== Clustered mitochondria protein homolog (CLUH), Gallus gallus [F1N988] ==

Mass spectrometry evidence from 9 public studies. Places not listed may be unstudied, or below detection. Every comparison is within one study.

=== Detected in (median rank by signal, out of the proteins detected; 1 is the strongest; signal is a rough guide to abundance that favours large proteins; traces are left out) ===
* DT40 cells: no. 450 of 5100 (2 studies, 340 to 560)
* bursa of Fabricius (Gallus gallus with Reticuloendotheliosis virus): no. 560 of 5600 (1 study)
* midbrain: no. 1400 of 5800 (1 study)
* liver: no. 1400 of 5300 (1 study)
* chondrogenic micromass culture: no. 2100 of 5900 (1 study)
* embryonic fibroblasts: no. 1600 of 2300 (1 study)
* brain: no. 2800 of 6300 (1 study)

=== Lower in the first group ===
* day 15 vs day 1 of chondrogenic culture, in chondrogenic micromass cultures from chicken embryonic limb bud chondroprogenitor cells: 1.8x (n=3)
* day 6 vs day 1 of chondrogenic culture, in chondrogenic micromass cultures from chicken embryonic limb bud chondroprogenitor cells: 1.6x (n=3)

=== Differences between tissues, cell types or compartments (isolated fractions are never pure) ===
* migrasomes (collagen) vs cell body, in Gallus gallus embryo cells: 1.5x lower (n=3)
* migrasomes (trypsin) vs cell body, in Gallus gallus embryo cells: 1.5x lower (n=2)